# Scot – Succinyl-CoA:3-ketoacid-coenzyme A transferase, mitochondrial in Drosophila melanogaster

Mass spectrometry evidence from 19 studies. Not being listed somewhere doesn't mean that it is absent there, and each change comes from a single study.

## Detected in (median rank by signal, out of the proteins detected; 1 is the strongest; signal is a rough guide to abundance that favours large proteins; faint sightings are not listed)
- larva; #340 of 5100 (2 studies, 310 to 370)
- prepupa; #620 of 6900 (1 study)
- head; #970 of 4600 (4 studies, 470 to 1300)
- S2R+ cells; #950 of 4200 (1 study)
- whole body; #820 of 3100 (3 studies, 740 to 900)
- midgut; #760 of 1400 (3 studies, 580 to 910)
- testis; #1600 of 5700 (1 study)
- embryo; #870 of 1600 (1 study)
- flight muscle; #1500 of 2200 (1 study)

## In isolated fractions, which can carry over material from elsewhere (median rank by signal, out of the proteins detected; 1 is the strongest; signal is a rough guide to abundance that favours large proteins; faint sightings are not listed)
- L2-4 cells, soluble nuclear extract; #730 of 3800 (1 study)
- L2-4 cells, membranes; #750 of 3900 (1 study)
- L2-4 cells, chromatin; #870 of 3400 (1 study)

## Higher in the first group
- P. entomophila infection (16 h) vs uninfected, in dissected guts of adult male Drosophila melanogaster: 1.6× (n=5)
- P. entomophila infection (16 h) vs uninfected, in dissected guts of adult female Drosophila melanogaster: 2.2× (n=5)

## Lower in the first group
- salm knockdown vs wild type, in indirect flight muscles of adult Drosophila melanogaster: 4.4× (n=2)

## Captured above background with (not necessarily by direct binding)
- formaldehyde crosslinked vs non-crosslinked, in oligo-dT polyA+ RNA pull-downs from Drosophila S2 cells: quantified only in FA (n=3)

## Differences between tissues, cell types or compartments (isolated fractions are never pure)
- jump muscle vs flight muscle, in Drosophila melanogaster: 11× lower (n=2)